**Mettl16 – U6 small nuclear RNA (adenine-(43)-N(6))-methyltransferase in Rattus norvegicus**

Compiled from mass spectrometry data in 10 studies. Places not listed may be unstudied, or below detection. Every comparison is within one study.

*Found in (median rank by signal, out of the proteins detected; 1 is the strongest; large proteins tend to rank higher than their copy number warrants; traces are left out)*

• heart primordium: no. 2100 of 7200 (1 study)
• INS-1 cells: no. 2300 of 5000 (1 study)
• INS-1E cells: no. 3600 of 10000 (1 study)
• primitive heart tube: no. 3200 of 7100 (1 study)
• R28 cells: no. 2700 of 4200 (1 study)
• neurointermediate lobe of pituitary: no. 3900 of 7800 (1 study)
• cultured neuronal cells: no. 4000 of 6300 (1 study)
• spinal cord: no. 4400 of 7100 (1 study)
• NR8383 cells: no. 4100 of 6000 (1 study)
• kidney: no. 5100 of 7600 (2 studies, 5000 to 5300)